# Saccharomyces cerevisiae G protein-coupled receptor GPR1 (GPR1)

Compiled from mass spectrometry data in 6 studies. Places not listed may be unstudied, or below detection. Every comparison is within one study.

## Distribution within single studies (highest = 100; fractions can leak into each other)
fractions of cultured cells: ER membranes, Rtn1 immunoisolation 100, carbonate-washed membranes 51, crude membranes 20, whole 10

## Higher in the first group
oleate vs glucose as carbon source, in whole cells of Saccharomyces cerevisiae strain BY4741: 6.3x (n=4)

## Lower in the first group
Zeocin vs untreated, in wild-type cells, in chromatin fraction of alpha-factor G1-arrested Saccharomyces cerevisiae cells: 1.4x (n=3)
spe1 deletion vs wild type, both under 6 h nitrogen starvation, in Saccharomyces cerevisiae BY4741 yeast cells: 1.7x (n=4)

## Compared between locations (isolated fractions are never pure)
Elo3-isolated ER membranes vs whole cell lysate, in Saccharomyces cerevisiae cells expressing Elo3 bait grown in SCD complete medium: 6.9x higher (n=3)
Rtn1-isolated ER membranes vs whole cell lysate, in Saccharomyces cerevisiae cells expressing Rtn1 bait grown in SCD complete medium: 7.9x higher (n=3)

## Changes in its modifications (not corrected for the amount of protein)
S390 phosphorylation (Q12361): nitrogen starvation vs exponential growth, wild type, in Saccharomyces cerevisiae wild-type cells grown in synthetic dextrose complete medium: 3.4x higher (n=6)
S481 phosphorylation (Q12361): starvation vs exponential growth, in Saccharomyces cerevisiae BY4741 cells: 7.9x lower (n=2)
S860 phosphorylation (Q12361): nitrogen starvation vs exponential growth, wild type, in Saccharomyces cerevisiae wild-type cells grown in synthetic dextrose complete medium: 1.7x higher (n=6)
S903 phosphorylation (Q12361): nitrogen starvation vs exponential growth, wild type, in Saccharomyces cerevisiae wild-type cells grown in synthetic dextrose complete medium: 1.6x higher (n=6)
S903 phosphorylation (Q12361): starvation vs exponential growth, in Saccharomyces cerevisiae BY4741 cells: 1.7x lower (n=2)
T371 phosphorylation (Q12361): starvation vs exponential growth, in Saccharomyces cerevisiae BY4741 cells: 2x higher (n=2)